== Intracellular metabolites of human BT-474 breast cancer cells exposed to 5 mM dimethylmalonate ==

BT-474 breast cancer cells were treated with 5 mM dimethylmalonate or DMSO vehicle for 24 hours before intracellular metabolites were measured by targeted HILIC LC-MS/MS. Dimethylmalonate is a membrane-permeable ester that cells hydrolyse to malonate. Malonate competitively inhibits succinate dehydrogenase (Complex II).

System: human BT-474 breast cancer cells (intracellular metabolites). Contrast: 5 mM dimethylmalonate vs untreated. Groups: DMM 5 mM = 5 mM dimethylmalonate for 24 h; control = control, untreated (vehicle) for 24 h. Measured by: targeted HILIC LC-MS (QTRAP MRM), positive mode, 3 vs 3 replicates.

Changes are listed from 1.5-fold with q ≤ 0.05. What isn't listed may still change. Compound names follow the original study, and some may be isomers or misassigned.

Of 92 compounds compared, 3 were higher and 5 lower in “DMM 5 mM” than in “control”.

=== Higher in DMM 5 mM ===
Dimethylmalonic acid: 44×, 3/3 agree; Hypoxanthine: 8.7×, 3/3 agree; beta-Alanine: 1.8×, 3/3 agree.

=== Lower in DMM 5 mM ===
Cyanocobalamin: 1.7×, 3/3 agree; Carnitine: 1.7×, 3/3 agree; Acetyl-CoA: 1.7×, 3/3 agree; Inosine: 1.5×, 3/3 agree; Formyl-CoA: 1.5×, 3/3 agree.

The compound itself, measured as dimethylmalonic acid, is the largest increase. Hypoxanthine also rises, while acetyl-CoA, carnitine and inosine are modestly lower.